**Rho guanine nucleotide exchange factor 7 (ARHGEF7) in Bos taurus**

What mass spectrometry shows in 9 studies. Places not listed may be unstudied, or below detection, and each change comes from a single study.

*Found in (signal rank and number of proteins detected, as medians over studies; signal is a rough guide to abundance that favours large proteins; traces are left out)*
arcuate nucleus	no. 1200 of 4300 (1 study)
8-12 cell embryo	no. 770 of 1600 (1 study)
4-6 cell embryo	no. 860 of 1600 (1 study)
anterior pituitary	no. 1800 of 3800 (1 study)
kidney	no. 2200 of 5200 (1 study)
submandibular gland	no. 1800 of 3100 (1 study)
testis	no. 2300 of 4400 (1 study)
granulosa cells	no. 2300 of 4100 (1 study)
myoblasts	no. 3200 of 4800 (1 study)

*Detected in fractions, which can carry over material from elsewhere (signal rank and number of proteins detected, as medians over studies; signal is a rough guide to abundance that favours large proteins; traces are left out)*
oviduct, decellularized extracellular matrix	no. 710 of 2500 (1 study)